Title: Homo sapiens FAM120C, Constitutive coactivator of PPAR-gamma-like protein 2 [Q9NX05] (entries 1 to 152 of 305)

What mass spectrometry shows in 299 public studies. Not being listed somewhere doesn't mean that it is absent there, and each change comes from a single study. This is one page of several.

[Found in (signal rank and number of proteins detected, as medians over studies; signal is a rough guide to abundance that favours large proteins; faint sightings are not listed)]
- NCI-H660 cells: rank 750 of 9500 (1 study)
- high-grade glioma: rank 770 of 4600 (1 study)
- medulloblastoma tumor: rank 1300 of 8300 (1 study)
- dentate gyrus: rank 1100 of 4900 (1 study)
- LM2 cells: rank 1500 of 7400 (1 study)
- white matter: rank 1400 of 4700 (2 studies, 140 to 2600)
- diffuse intrinsic pontine glioma cells: rank 1200 of 3300 (1 study)
- glioblastoma stem cells: rank 1200 of 2900 (2 studies)
- GSC456 glioblastoma stem cells: rank 2000 of 7000 (1 study)
- LNCaP cells: rank 1900 of 6400 (4 studies, 1100 to 3000)
- iPSC-derived astrocytes: rank 2000 of 6800 (3 studies, 1500 to 2400)
- anterior lens capsule: rank 1800 of 5500 (1 study)
- glioma stem cells: rank 2100 of 7000 (3 studies, 1300 to 3900)
- cerebral cortex: rank 1700 of 4700 (4 studies, 130 to 3900)
- skin tumor: rank 2100 of 6500 (1 study)
- brain: rank 1900 of 5100 (3 studies, 910 to 2900)
- differentiated neurons: rank 1500 of 3200 (1 study)
- craniopharyngioma: rank 1600 of 3600 (1 study)
- articular chondrocytes: rank 2300 of 7200 (1 study)
- LNCaP AI cells: rank 2300 of 6700 (1 study)
- hippocampal graft (Homo sapiens with Mus musculus): rank 2400 of 7600 (1 study)
- SaOS-2 cells: rank 2400 of 7000 (1 study)
- ReN-derived astrocytes: rank 1400 of 2300 (1 study)
- D283 Med cells: rank 2900 of 9600 (1 study)
- LGG275 astrocytoma cells: rank 2100 of 5300 (1 study)
- medulloblastoma: rank 2600 of 7700 (2 studies, 1300 to 4000)
- pancreatic neuroendocrine neoplasm: rank 2500 of 7000 (1 study)
- MCF7-TR cells: rank 1700 of 3100 (1 study)
- CHME3 cells: rank 1900 of 3800 (1 study)
- GAMG cells: rank 2600 of 7000 (2 studies, 2500 to 2800)
- DKFZ-BT66 cells: rank 2400 of 5700 (1 study)
- SCC13 cells: rank 2100 of 4400 (1 study)
- RCC4 cells: rank 2600 of 6300 (1 study)
- hTERT RPE-1 cells: rank 3000 of 7800 (2 studies, 2400 to 3600)
- T47D cells: rank 2600 of 5900 (3 studies, 1900 to 3600)
- temporal cortex: rank 2500 of 5300 (1 study)
- DKFZ-BT40 cells: rank 2700 of 5600 (1 study)
- Hs 578T cells: rank 2700 of 5500 (1 study)
- prostate cancer cells: rank 3500 of 9600 (1 study)
- ARPE-19 cells: rank 3300 of 8300 (1 study)
- MCF-7 cells: rank 3000 of 6600 (16 studies, middle half 2600 to 3700)
- cerebral organoids: rank 3000 of 6900 (2 studies, 2600 to 3400)
- Merkel cell carcinoma xenograft tumor (Homo sapiens with Mus musculus): rank 3800 of 11000 (1 study)
- kidney tubules: rank 2600 of 5000 (1 study)
- BT-549 cells: rank 3100 of 7200 (2 studies, 3100 to 3200)
- retinal pigment epithelium: rank 3100 of 7100 (1 study)
- skin fibroblasts: rank 2800 of 5700 (3 studies, 2700 to 3000)
- testis: rank 2800 of 5700 (1 study)
- adipocytes: rank 2100 of 3000 (1 study)
- cervical squamous cell carcinoma cells: rank 3000 of 6300 (1 study)
- bone marrow mesenchymal stromal cells: rank 2900 of 5800 (1 study)
- skeletal muscle fibers: rank 2200 of 3200 (1 study)
- COR-L24 cells: rank 3500 of 8500 (1 study)
- iPSC-derived retinal pigment epithelium: rank 3400 of 7600 (1 study)
- H4 cells: rank 2800 of 5100 (1 study)
- Ishikawa cells: rank 3200 of 6800 (1 study)
- glioblastoma cells: rank 3300 of 7200 (3 studies, 2200 to 3300)
- Calu-3 cells (Homo sapiens with Severe acute respiratory syndrome coronavirus 2): rank 3400 of 7500 (2 studies, 3300 to 3500)
- synovial fibroblasts: rank 3100 of 6000 (1 study)
- NCI-H929 cells: rank 3700 of 8500 (1 study)
- pancreatic cancer cells: rank 3400 of 7000 (2 studies, 1800 to 4900)
- mammary xenograft tumor (Homo sapiens with Mus musculus): rank 3600 of 8100 (1 study)
- tumor: rank 3200 of 6200 (1 study)
- SK-BR-3 cells: rank 3000 of 5700 (2 studies, 3000 to 3100)
- U937 cells: rank 3200 of 6400 (3 studies, 3100 to 3800)
- pheochromocytoma cells: rank 2500 of 3600 (1 study)
- CaOV3 cells: rank 2900 of 5000 (1 study)
- 1BR3-hTERT cells: rank 3500 of 7400 (1 study)
- MIA PaCa-2 cells: rank 3300 of 6500 (2 studies)
- valve interstitial cells: rank 3600 of 7600 (1 study)
- adrenal gland: rank 3300 of 6300 (1 study)
- perirhinal cortex: rank 2900 of 4900 (1 study)
- aortic smooth muscle cells: rank 3000 of 5300 (1 study)
- cortical organoids: rank 3200 of 6100 (1 study)
- T-ALL cells: rank 3600 of 7500 (1 study)
- PC-3 cells: rank 3500 of 7200 (6 studies, 2600 to 3900)
- SH-SY5Y cells: rank 3700 of 8000 (8 studies, middle half 3500 to 4100)
- NB1 cells: rank 3800 of 8300 (2 studies, 3600 to 4000)
- MCF7 and T47D cells: rank 3700 of 7400 (1 study)
- melanoma: rank 3600 of 7300 (1 study)
- pancreatic islets: rank 3600 of 6900 (1 study)
- pericytes: rank 3500 of 6500 (1 study)
- osteoblasts: rank 3700 of 7100 (1 study)
- myotubes: rank 3000 of 4800 (1 study)
- HFFF-TERT fibroblasts: rank 3600 of 6900 (2 studies, 3400 to 3900)
- SUM159PT cells: rank 3400 of 6000 (2 studies, 3200 to 3600)
- OVSAHO cells: rank 3100 of 5000 (1 study)
- astrocytes: rank 3300 of 5600 (1 study)
- SK-N-SH cells (Homo sapiens with Severe acute respiratory syndrome coronavirus 2): rank 3000 of 4600 (1 study)
- breast tumor: rank 3400 of 5800 (2 studies, 2300 to 4400)
- TIG-3 cells: rank 3600 of 6700 (1 study)
- patient-derived glioblastoma cells: rank 2800 of 4100 (1 study)
- A549 cells (Homo sapiens with Influenza A virus): rank 4200 of 8800 (2 studies, 3800 to 4600)
- MRC-5 cells (Homo sapiens with Simian adenovirus Y25 with Severe acute respiratory syndrome coronavirus 2): rank 3500 of 5900 (1 study)
- differentiated neural progenitor cells: rank 3500 of 5900 (1 study)
- astrocytes (Homo sapiens with Human immunodeficiency virus 1 with Severe acute respiratory syndrome coronavirus 2): rank 3400 of 5600 (1 study)
- HaCaT cells: rank 4200 of 8400 (3 studies, 3700 to 4500)
- A549-hACE2 cells: rank 3700 of 6700 (1 study)
- hippocampus: rank 3200 of 5000 (2 studies, 2800 to 3600)
- HFFF-TERT fibroblasts (Homo sapiens with Vaccinia virus): rank 3800 of 6900 (2 studies, 3600 to 4000)
- A549-hACE2 cells (Homo sapiens with Severe acute respiratory syndrome coronavirus 2): rank 3700 of 6700 (1 study)
- dermal fibroblasts: rank 3600 of 6200 (4 studies, 3500 to 3900)
- osteosarcoma cells: rank 3900 of 7100 (1 study)
- 1321N1 cells: rank 4800 of 11000 (1 study)
- Ewing sarcoma xenograft tumors (Homo sapiens with Mus musculus): rank 3500 of 5600 (1 study)
- Flp-In 293 cells: rank 4100 of 7700 (1 study)
- iPSC-derived dopaminergic neurons: rank 4300 of 8800 (1 study)
- MRC-5 cells: rank 3600 of 5900 (1 study)
- U2OS cells: rank 4500 of 9300 (2 studies, 3800 to 5200)
- U-87 MG cells: rank 4200 of 7900 (2 studies, 4000 to 4400)
- ES-2 cells: rank 3300 of 4800 (1 study)
- astrocytes (Homo sapiens with Severe acute respiratory syndrome coronavirus 2): rank 3500 of 5600 (1 study)
- skeletal muscle: rank 3400 of 5100 (1 study)
- bone marrow mesenchymal stem cells: rank 3500 of 5500 (2 studies, 2800 to 4200)
- colorectal tumor: rank 4700 of 10000 (1 study)
- HaCaT cells (Homo sapiens with Human alphaherpesvirus 1): rank 3600 of 5800 (1 study)
- cultured cancer cells: rank 4300 of 8300 (1 study)
- prefrontal cortex: rank 4400 of 8500 (1 study)
- A549 cells: rank 4100 of 7500 (9 studies, middle half 3900 to 4200)
- fibroblasts (Homo sapiens with Murine respirovirus): rank 4100 of 7300 (1 study)
- CA1 region of hippocampus: rank 3500 of 5300 (1 study)
- LX-2 cells: rank 4100 of 7300 (2 studies, 3800 to 4300)
- renal proximal tubular epithelial cells: rank 4100 of 7500 (1 study)
- NCI-H2030 cells: rank 3800 of 6200 (1 study)
- granulosa cells: rank 3600 of 5700 (1 study)
- HCCLM3 cells: rank 3700 of 5800 (1 study)
- entorhinal cortex: rank 3300 of 4800 (1 study)
- kidney tubulointerstitium: rank 4000 of 6800 (1 study)
- KYSE-270 cells: rank 4400 of 8300 (1 study)
- renal proximal tubular epithelial cells (Homo sapiens with BK polyomavirus): rank 4200 of 7500 (1 study)
- Jurkat cells: rank 4300 of 7700 (5 studies, 2500 to 4700)
- SKOV3-IP1 cells: rank 3900 of 6300 (1 study)
- MDA-MB-231-LM2 cells: rank 3700 of 5600 (1 study)
- HFFF2 cells: rank 4000 of 6700 (1 study)
- MDA-MB-468 cells: rank 4500 of 8200 (2 studies, 3600 to 5400)
- pericytes (Homo sapiens with Severe acute respiratory syndrome coronavirus 2): rank 4000 of 6500 (1 study)
- BT-474 cells: rank 4400 of 7700 (2 studies, 3800 to 4900)
- mobilized peripheral blood CD34+ cells: rank 4500 of 8300 (1 study)
- liver: rank 4100 of 6700 (2 studies, 3300 to 4900)
- lung: rank 4900 of 9800 (2 studies, 4500 to 5400)
- BJ-5ta cells: rank 4000 of 6400 (1 study)
- MDA-MB-231 cells: rank 4100 of 6800 (8 studies, middle half 3800 to 4600)
- PANC-1 cells: rank 4400 of 7800 (3 studies, 3900 to 5500)
- KM12 cells: rank 4100 of 6700 (1 study)
- IMR-90 cells: rank 4400 of 7500 (1 study)
- SNU-423 cells: rank 4100 of 6600 (1 study)
- pericytes (Homo sapiens with Human immunodeficiency virus 1 with Severe acute respiratory syndrome coronavirus 2): rank 4100 of 6500 (1 study)
- HAP1 cells: rank 4300 of 7200 (8 studies, middle half 2600 to 4500)
- TT cells: rank 4600 of 8100 (1 study)
- lung adenocarcinoma cells: rank 4400 of 7100 (2 studies, 3300 to 5500)
- ovarian tumor: rank 4700 of 8100 (2 studies, 3500 to 5800)
- K029A cells: rank 4100 of 6300 (1 study)